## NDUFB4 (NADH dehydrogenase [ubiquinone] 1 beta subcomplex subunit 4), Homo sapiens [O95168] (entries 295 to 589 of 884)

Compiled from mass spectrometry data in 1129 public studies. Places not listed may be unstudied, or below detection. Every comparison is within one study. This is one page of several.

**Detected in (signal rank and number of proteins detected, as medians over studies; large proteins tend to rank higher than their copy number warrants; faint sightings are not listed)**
- MOLM-13 cells  rank 1800 of 5800 (3 studies, 720 to 2500)
- esophageal epithelium  rank 1200 of 2500 (1 study)
- sputum  rank 1200 of 2600 (1 study)
- gastric cancer cell lines  rank 2100 of 7500 (1 study)
- NLF cells  rank 1400 of 3600 (1 study)
- Panc-1 cells  rank 1900 of 6600 (5 studies, 1200 to 4300)
- pancreatic stroma  rank 1100 of 2000 (1 study)
- SW620 cells  rank 1900 of 6700 (4 studies, 1100 to 3300)
- HL-60 cells  rank 1800 of 5500 (4 studies, 860 to 3400)
- trophectoderm-like cells  rank 2200 of 8600 (1 study)
- granulosa cells  rank 1400 of 3400 (3 studies, 910 to 1600)
- KYSE-270 cells  rank 2200 of 8300 (1 study)
- LNCaP AI cells  rank 2000 of 6700 (1 study)
- peripheral blood leukemia cells  rank 1800 of 5600 (3 studies, 1600 to 2000)
- cancer-associated fibroblasts  rank 2000 of 6700 (2 studies, 780 to 3200)
- blood outgrowth endothelial cells  rank 2200 of 8300 (1 study)
- diffuse intrinsic pontine glioma cells  rank 1200 of 2600 (1 study)
- HT-29 cells  rank 2000 of 7100 (6 studies, 1100 to 4300)
- AC16 cells  rank 2000 of 6500 (2 studies, 1600 to 2300)
- LX-2 cells  rank 2100 of 7300 (2 studies, 1200 to 2900)
- naive T cells  rank 1800 of 5400 (1 study)
- kidney tubulointerstitium  rank 2000 of 6800 (1 study)
- liver spheroids  rank 1500 of 3700 (2 studies, 650 to 2300)
- H4 cells  rank 1800 of 5100 (1 study)
- HaCaT cells  rank 1700 of 4900 (6 studies, 240 to 4000)
- Calu-3 cells  rank 2100 of 7400 (2 studies, 1600 to 2600)
- 22Rv1 cells  rank 1800 of 5100 (6 studies, 600 to 3200)
- stratum corneum  rank 1500 of 3500 (1 study)
- SK-MEL-28 cells  rank 2100 of 7000 (2 studies, 1200 to 3000)
- peripheral blood mononuclear cells  rank 2000 of 6300 (3 studies, 780 to 2300)
- low-grade serous ovarian carcinoma cell lines  rank 1800 of 5500 (1 study)
- urinary bladder  rank 1700 of 4600 (1 study)
- HBEC3-KT cells  rank 1700 of 4600 (1 study)
- SK-MEL-147 cells  rank 2200 of 8000 (1 study)
- KM12SM cells  rank 2000 of 6700 (1 study)
- pluripotent stem cells  rank 1900 of 5600 (1 study)
- brown adipocytes  rank 1400 of 3100 (1 study)
- OV81.2 cells  rank 2100 of 7200 (1 study)
- NCI-H292 cells  rank 1100 of 2000 (1 study)
- SK-BR-3 cells  rank 1400 of 3200 (1 study)
- thrombus  rank 1200 of 2300 (1 study)
- hepatocyte spheroids  rank 1400 of 3200 (3 studies, 1100 to 1700)
- CD34+ hematopoietic stem/progenitor cells  rank 2100 of 7000 (1 study)
- NT2 cells  rank 2000 of 6100 (2 studies, 1500 to 2500)
- hepatic progenitor cells  rank 1500 of 3400 (1 study)
- iPS cells  rank 2200 of 7100 (2 studies, 1700 to 2700)
- HT-1080 cells  rank 2300 of 8200 (3 studies, 730 to 3200)
- spleen  rank 1500 of 3200 (1 study)
- 293T cells  rank 1900 of 5400 (2 studies, 1600 to 2200)
- chronic lymphocytic leukemia cells  rank 1600 of 3800 (3 studies, 1100 to 1900)
- SNU-387 cells  rank 2000 of 6300 (2 studies, 840 to 3200)
- IMR-32 cells  rank 1400 of 3200 (1 study)
- thyroid gland  rank 1700 of 4100 (2 studies, 930 to 2400)
- blood  rank 1500 of 3400 (1 study)
- KMS-34 cells  rank 1800 of 4700 (1 study)
- peripheral blood AML blasts  rank 1900 of 5500 (1 study)
- terminal ileum  rank 1000 of 1500 (1 study)
- myotubes  rank 1600 of 3700 (2 studies, 990 to 2200)
- CD8+ T cells  rank 1400 of 2800 (2 studies, 1200 to 1500)
- SU.86.86 cells  rank 2300 of 7900 (1 study)
- LUHMES cells  rank 1800 of 4700 (2 studies, 1400 to 2200)
- intracellular in epithelial cells (Pseudomonas aeruginosa with Homo sapiens)  rank 1700 of 4200 (1 study)
- DLD-1 cells  rank 2500 of 8900 (3 studies, 2000 to 2700)
- T cells  rank 1600 of 3700 (5 studies, 880 to 2400)
- imBMEP-A cells  rank 1600 of 3500 (1 study)
- kidney organoids  rank 1600 of 3800 (2 studies, 1300 to 1900)
- thyroid  rank 1200 of 1900 (3 studies, 1100 to 1200)
- MelJuSo cells  rank 1900 of 5000 (2 studies, 1500 to 2200)
- DKFZ-BT66 cells  rank 2000 of 5700 (1 study)
- colon mucosa  rank 1600 of 3700 (4 studies, 1400 to 1800)
- HEK293T cells  rank 2000 of 5500 (31 studies, middle half 1700 to 2300)
- HEK293 Flp-In cells  rank 2400 of 8400 (1 study)
- Huh7 cells (Homo sapiens with SARS coronavirus)  rank 2100 of 6500 (1 study)
- bone marrow mesenchymal stromal cells  rank 1900 of 4800 (2 studies, 1100 to 2600)
- PNT1A cells  rank 1900 of 5300 (1 study)
- Ishikawa cells  rank 2200 of 6800 (1 study)
- MCF-7 cells  rank 1900 of 4800 (24 studies, middle half 1300 to 2300)
- colon submucosa/wall  rank 1500 of 3000 (1 study)
- HCT116 cells  rank 2000 of 5600 (28 studies, middle half 1700 to 2700)
- acute myeloid leukemia cells  rank 1800 of 4300 (1 study)
- pancreatic duct-like organoids  rank 1900 of 5200 (2 studies, 1400 to 2500)
- brain organoids (Homo sapiens with Oropouche virus)  rank 1900 of 5200 (1 study)
- iris  rank 1400 of 2800 (1 study)
- U251 cells  rank 2000 of 5400 (3 studies, 1000 to 2600)
- Jurkat cells  rank 2200 of 6500 (13 studies, middle half 1700 to 2900)
- visceral adipose tissue  rank 1300 of 2300 (1 study)
- stem cell-derived cardiomyocyte aggregates  rank 1700 of 4000 (1 study)
- ERα-CALUX cells  rank 1900 of 4700 (1 study)
- HepAD38 cells  rank 1800 of 4400 (1 study)
- patient-derived glioblastoma cells  rank 1700 of 4100 (1 study)
- 143B cells  rank 1800 of 4500 (1 study)
- blood platelets  rank 1400 of 2600 (2 studies, 1200 to 1600)
- lung  rank 2100 of 5800 (5 studies, 1200 to 2900)
- olfactory bulb  rank 1500 of 3000 (2 studies)
- HD-MB03 cells  rank 1800 of 4300 (2 studies, 1300 to 2300)
- induced pluripotent stem cells  rank 2400 of 7500 (16 studies, middle half 1600 to 3100)
- ileum  rank 1600 of 3500 (1 study)
- SK-HEP-1 cells  rank 1700 of 3600 (1 study)
- PeTa cells  rank 1700 of 3700 (1 study)
- hepatocyte-like cells  rank 1600 of 3300 (1 study)
- proximal colon  rank 1100 of 1600 (1 study)
- distal colon  rank 1100 of 1600 (1 study)
- platelets  rank 1600 of 3300 (4 studies, 1000 to 2100)
- U2OS cells  rank 2100 of 5900 (12 studies, middle half 1600 to 3000)
- HMy2.C1R cells  rank 2500 of 7700 (1 study)
- glioblastoma cells  rank 2200 of 6400 (5 studies, 940 to 6100)
- AGS cells  rank 2000 of 5300 (3 studies, 1700 to 2300)
- melanoma  rank 2200 of 6100 (2 studies, 840 to 3500)
- RPE1 cells  rank 1700 of 3700 (2 studies, 1200 to 2200)
- pancreatic tumor  rank 2000 of 5100 (4 studies, 1500 to 2500)
- CD34+ bone marrow cells  rank 1800 of 4100 (1 study)
- SK-N-SH cells  rank 1600 of 3300 (1 study)
- C3A cells  rank 1700 of 3400 (1 study)
- DKFZ-BT40 cells  rank 2100 of 5600 (1 study)
- articular chondrocytes  rank 2400 of 7200 (1 study)
- iPSC-derived midbrain progenitor cells  rank 2300 of 6700 (1 study)
- HK-2 cells (Homo sapiens with Severe acute respiratory syndrome coronavirus 2)  rank 1900 of 4300 (1 study)
- umbilical vein endothelial cells  rank 2200 of 5900 (3 studies, 1600 to 3500)
- glioblastoma stem cells  rank 1400 of 2500 (1 study)
- ovarian tumor  rank 2500 of 7300 (3 studies, 1800 to 2600)
- endothelial cells  rank 1500 of 2700 (2 studies, 520 to 2500)
- air-liquid interface bronchial epithelial cultures (Homo sapiens with Rhinovirus C)  rank 1300 of 1900 (1 study)
- mitral valve  rank 1600 of 3000 (1 study)
- WM239A cells  rank 2500 of 7200 (1 study)
- iPSC-derived astrocytes  rank 2400 of 6800 (4 studies, 1200 to 2900)
- induced regulatory T cells  rank 1700 of 3500 (1 study)
- B-ALL cells  rank 1200 of 1800 (1 study)
- sonicate fluid  rank 1500 of 2700 (1 study)
- activated CD4+ T cells  rank 1700 of 3400 (1 study)
- colorectal cancer organoids  rank 2000 of 4600 (4 studies, 680 to 3700)
- colorectal tumor  rank 2100 of 5100 (4 studies, 2000 to 2900)
- hESC-derived organoids  rank 2500 of 7200 (1 study)
- T-REx-293 cells  rank 2500 of 7100 (2 studies, 1500 to 3500)
- iPSC-derived endothelial cells  rank 2400 of 6700 (1 study)
- iPSC-derived cardiac cells  rank 2400 of 6800 (1 study)
- SUP-T1 cells  rank 1500 of 2700 (2 studies, 1100 to 2000)
- cardiac fibroblasts  rank 1700 of 3200 (2 studies)
- dermal lymphatic endothelial cells  rank 2000 of 4600 (1 study)
- RKO cells  rank 2300 of 5900 (7 studies, 1400 to 4400)
- iPSC-derived podocytes  rank 1700 of 3400 (1 study)
- SUM159PT cells  rank 2200 of 5500 (3 studies, 1900 to 4400)
- paraganglioma  rank 1700 of 3500 (1 study)
- Expi293F cells  rank 1700 of 3400 (1 study)
- H4 neuroglioma cells  rank 1800 of 3500 (1 study)
- retinal pigment epithelium  rank 2500 of 7100 (1 study)
- THP-1 macrophages  rank 2200 of 5500 (5 studies, 600 to 2700)
- Hs 766T cells  rank 1600 of 2700 (1 study)
- foreskin fibroblasts  rank 1600 of 3000 (3 studies, 1400 to 5000)
- monocyte-derived mature dendritic cells  rank 1900 of 3900 (1 study)
- AML blasts  rank 2300 of 5800 (2 studies, 1700 to 2900)
- epithelium overlying fibroblastic foci  rank 1500 of 2500 (1 study)
- ovarian carcinoma  rank 2000 of 4400 (1 study)
- small airway  rank 1600 of 2600 (1 study)
- skin-derived mast cells  rank 1900 of 4100 (1 study)
- Huh7 xenograft tumor (Homo sapiens with Mus musculus)  rank 2000 of 4400 (1 study)
- lung adenocarcinoma cells  rank 2600 of 7100 (2 studies, 1500 to 3700)
- RD cells  rank 2700 of 7700 (2 studies, 2500 to 2900)
- NT2-D1 cells  rank 2100 of 4800 (1 study)
- OCI-AML3 cells  rank 2200 of 5200 (2 studies, 1600 to 2800)
- monocyte-derived mature dendritic cells (Homo sapiens with Human alphaherpesvirus 2)  rank 1900 of 3900 (1 study)
- myospheres  rank 1500 of 2500 (1 study)
- lentoid bodies  rank 2900 of 8700 (1 study)
- SF188 cells  rank 1600 of 2800 (1 study)
- RCC4 cells  rank 2500 of 6300 (1 study)
- keratinocytes  rank 2000 of 4000 (5 studies, 1400 to 2400)
- glioma stem cells  rank 2900 of 8500 (2 studies, 2200 to 3500)
- KURAMOCHI cells  rank 2200 of 5100 (1 study)
- mature monocyte-derived dendritic cells  rank 1900 of 3800 (1 study)
- RH36 cells  rank 2000 of 4300 (1 study)
- HBLAK cells  rank 1500 of 2400 (1 study)
- MDA-MB-231 cells  rank 2300 of 5400 (22 studies, middle half 1600 to 2700)
- cortical organoids  rank 2200 of 4900 (3 studies, 1300 to 2300)
- skull bone marrow  rank 2100 of 4300 (1 study)
- podocytes  rank 1600 of 2700 (2 studies, 1300 to 1900)
- OE19 cells  rank 1800 of 3200 (1 study)
- HAP1 cells  rank 2700 of 7200 (8 studies, middle half 2100 to 3000)
- LP-1 cells  rank 2900 of 8100 (1 study)
- monocyte-derived mature dendritic cells (Homo sapiens with Human alphaherpesvirus 1)  rank 2000 of 3900 (1 study)
- mature monocyte-derived dendritic cells (Homo sapiens with human herpesvirus 2)  rank 2000 of 3800 (1 study)
- N/TERT-1 keratinocytes  rank 2700 of 6900 (1 study)
- HUVEC-CS cells  rank 2500 of 5900 (1 study)
- MM.1S cells  rank 2400 of 5600 (6 studies, 1200 to 5200)
- UPMD2 cells  rank 1800 of 3200 (1 study)
- low-density neutrophils  rank 1800 of 3200 (1 study)
- A549 cells (Homo sapiens with Severe acute respiratory syndrome coronavirus 2)  rank 2100 of 4100 (4 studies, 1800 to 2900)
- meibomian gland carcinoma cells  rank 2000 of 3800 (1 study)
- regulatory T cells  rank 1800 of 3100 (1 study)
- HSMM-C3 cells  rank 2100 of 4100 (1 study)
- mesenchymal stem cells  rank 2300 of 5100 (4 studies, 1100 to 3200)
- THP-1 cells (Homo sapiens with Mycobacterium marinum)  rank 1800 of 3100 (1 study)
- cerebral organoids  rank 2700 of 6800 (5 studies, 1600 to 3200)
- Ewing sarcoma cells  rank 2800 of 7300 (1 study)
- blood neutrophils  rank 2100 of 4100 (7 studies, 1600 to 3100)
- HLE-B3 cells  rank 2200 of 4600 (1 study)
- Burkitt lymphoma tumor  rank 2300 of 4900 (1 study)
- NUGC cells  rank 1600 of 2200 (1 study)
- SK-N-BE(2) cells (Homo sapiens with Human alphaherpesvirus 3)  rank 2500 of 5600 (1 study)
- blastocyst  rank 2500 of 5800 (1 study)
- P12-ICHIKAWA cells  rank 1900 of 3300 (1 study)
- EOL-1 cells  rank 2600 of 5900 (1 study)
- Caco-2 cells  rank 2600 of 6300 (2 studies, 1900 to 3400)
- Calu-3 cells (Homo sapiens with Severe acute respiratory syndrome coronavirus 2)  rank 2900 of 7400 (4 studies, 1700 to 4000)
- KM12 cells  rank 2500 of 5500 (2 studies, 2000 to 3000)
- colon cancer cells  rank 2600 of 6100 (1 study)
- Tig120 fibroblasts  rank 2000 of 3500 (1 study)
- hematopoietic stem cells  rank 2000 of 3500 (1 study)
- synovial fibroblasts  rank 2600 of 6000 (1 study)
- ABC-1 cells  rank 2000 of 3300 (1 study)
- SK-N-SH cells (Homo sapiens with Severe acute respiratory syndrome coronavirus 2)  rank 2300 of 4600 (1 study)
- HSB-2 cells  rank 2000 of 3300 (1 study)
- VM-Cub-1 cells  rank 1700 of 2400 (1 study)
- Flp-In T-REx 293 cells  rank 3100 of 8300 (1 study)
- THP-1 cells (Homo sapiens with Semliki Forest virus)  rank 2400 of 4900 (1 study)
- anus  rank 1700 of 2600 (1 study)
- dermal microvascular endothelial cells  rank 2800 of 6700 (2 studies, 1900 to 3700)
- neuroblastoma cells  rank 2100 of 3800 (1 study)
- conventional CD4+ T cells  rank 1900 of 3000 (1 study)
- urothelial tumoroids  rank 2100 of 3800 (1 study)
- lung microvascular endothelial cells  rank 2300 of 4600 (1 study)
- NB1 cells  rank 3200 of 8300 (2 studies, 2300 to 4000)
- frontal lobe  rank 1900 of 3000 (1 study)
- OCI-AML5 cells  rank 2700 of 5900 (1 study)
- bronchial epithelial cells (Homo sapiens with Severe acute respiratory syndrome coronavirus 2)  rank 2500 of 5400 (1 study)
- stem cell-derived cerebral organoids  rank 2600 of 5600 (1 study)
- Huh7 cells (Homo sapiens with MERS coronavirus)  rank 2900 of 6900 (1 study)
- SK-N-SH cells (Homo sapiens with West Nile virus)  rank 2000 of 3200 (1 study)
- coronary artery smooth muscle cells  rank 2100 of 3600 (2 studies, 1900 to 2300)
- KG-1a cells  rank 2700 of 6000 (1 study)
- internal thoracic artery endothelial cells  rank 1900 of 3000 (1 study)
- skin mast cells  rank 1900 of 2900 (1 study)
- KARPAS-45 cells  rank 2100 of 3400 (1 study)
- bladder cancer cell lines  rank 2500 of 4900 (1 study)
- lymphoblastoid cells  rank 1800 of 2700 (1 study)
- SIG-M5 cells  rank 2700 of 5800 (1 study)
- OCI-AML2 cells  rank 2600 of 5200 (2 studies, 1700 to 3400)
- KGN cells  rank 2200 of 3800 (2 studies, 1900 to 2500)
- thoracic aorta  rank 3000 of 6800 (1 study)
- B cells  rank 2500 of 4900 (2 studies, 440 to 4600)
- SK-N-SH cells (Homo sapiens with Japanese encephalitis virus)  rank 2000 of 3200 (1 study)
- WPMY-1 cells  rank 2000 of 3100 (1 study)
- Flp-In 293 cells  rank 3200 of 7700 (1 study)
- urothelial tumor cells  rank 2200 of 3700 (1 study)
- KG-1 cells  rank 2800 of 6000 (1 study)
- NB4 cells  rank 2600 of 4900 (2 studies, 2000 to 3200)
- bronchial epithelial cells  rank 2500 of 4600 (2 studies, 2000 to 2900)
- lung tumor  rank 2500 of 4700 (5 studies, 1800 to 3100)
- MDA-MB-468 cells  rank 3000 of 6700 (3 studies, 2100 to 3700)
- SKOV3-IP1 cells  rank 2900 of 6300 (1 study)
- PLB-985 cells  rank 2900 of 5900 (1 study)
- BT-549 cells  rank 3100 of 7000 (3 studies, 2100 to 4800)
- NCI-H660 cells  rank 3600 of 9500 (1 study)
- adipose tissue mast cells  rank 2000 of 3000 (1 study)
- mature monocyte-derived dendritic cells (Homo sapiens with human herpesvirus 1)  rank 2300 of 3800 (1 study)
- placenta barrier model  rank 3200 of 7000 (1 study)
- CCRF-CEM cells  rank 2300 of 3600 (1 study)
- OVCAR-8 cells  rank 2900 of 6000 (1 study)
- ARPE-19 cells  rank 3100 of 6600 (2 studies, 1600 to 4600)
- SW48 cells  rank 2200 of 3400 (1 study)
- SW480 and SW620 cells  rank 2300 of 3700 (1 study)
- proximal tubular epithelial cells  rank 3000 of 6400 (1 study)
- RERF-LC-KJ cells  rank 2200 of 3300 (1 study)
- brainstem organoids  rank 2100 of 3000 (1 study)
- LS174T cells  rank 2300 of 3500 (1 study)
- OKF6/TERT1 cells  rank 2500 of 4100 (1 study)
- MIA PaCa-2 cells  rank 3100 of 6400 (6 studies, 1500 to 4200)
- SD-1 cells  rank 2900 of 5700 (1 study)
- pancreatic stellate cells  rank 2500 of 4200 (1 study)
- intestinal epithelial cell monolayers  rank 2900 of 5500 (1 study)
- 3D bone model  rank 2200 of 3300 (1 study)
- fibroblasts (Homo sapiens with Human betaherpesvirus 5)  rank 3200 of 6900 (1 study)
- COR-L24 cells  rank 3600 of 8500 (1 study)
- A1847 cells  rank 2600 of 4400 (1 study)
- OPM-2 cells  rank 3500 of 8100 (1 study)
- H9 embryonic stem cells  rank 2600 of 4600 (1 study)
- HPNE cells  rank 2700 of 4900 (1 study)
- nasal epithelium ALI culture (Homo sapiens with Severe acute respiratory syndrome coronavirus 2)  rank 2600 of 4300 (1 study)
- Caco-2 cells (Homo sapiens with Severe acute respiratory syndrome coronavirus 2)  rank 2800 of 5200 (3 studies, 2800 to 3300)
- bronchial epithelial cells (Homo sapiens with Severe acute respiratory syndrome-related coronavirus)  rank 2900 of 5400 (1 study)
- MOLT-16 cells  rank 2300 of 3400 (1 study)
- carotid atherosclerotic plaque  rank 2600 of 4400 (1 study)
- cervical squamous cell carcinoma cells  rank 3100 of 6300 (1 study)
- 1321N1 cells  rank 4100 of 11000 (1 study)
- pancreatic cancer cell lines  rank 2400 of 3500 (1 study)
- luminal progenitor cells  rank 3000 of 5800 (1 study)
- tumor  rank 3100 of 6200 (1 study)
- Kasumi-1 cells  rank 2900 of 5200 (2 studies, 2300 to 3500)
- BJ-5ta cells  rank 3200 of 6400 (1 study)
- pancreatic neuroendocrine neoplasm  rank 3400 of 7000 (1 study)
- SW1990 cells  rank 3400 of 7000 (1 study)
- A-498 cells  rank 2900 of 5300 (2 studies, 2300 to 3600)
- GAMG cells  rank 3400 of 7000 (2 studies, 2500 to 4300)
- hTERT RPE-1 cells  rank 3600 of 7800 (2 studies, 2300 to 4900)
- HEL cells  rank 3000 of 5500 (1 study)
- nasal epithelium ALI culture  rank 2700 of 4300 (1 study)
- Ewing sarcoma xenograft tumors (Homo sapiens with Mus musculus)  rank 3100 of 5600 (1 study)